Title: Guanine nucleotide-binding protein G(I)/G(S)/G(O) subunit gamma-13 (GNG13), Homo sapiens

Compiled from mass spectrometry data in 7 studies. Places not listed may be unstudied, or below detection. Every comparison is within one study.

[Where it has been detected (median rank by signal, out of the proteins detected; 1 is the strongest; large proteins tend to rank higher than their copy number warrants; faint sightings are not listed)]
white matter — rank 3100 of 6900 (1 study)
prefrontal cortex — rank 3500 of 8500 (1 study)
middle temporal gyrus — rank 2200 of 3200 (1 study)
frontal cortex — rank 3000 of 5500 (2 studies, 1400 to 4600)
22Rv1 cells — rank 4100 of 7300 (1 study)

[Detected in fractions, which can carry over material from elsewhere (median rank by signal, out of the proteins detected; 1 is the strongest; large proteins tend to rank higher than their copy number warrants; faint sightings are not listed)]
retina, RIPA buffer extract — rank 960 of 4600 (1 study)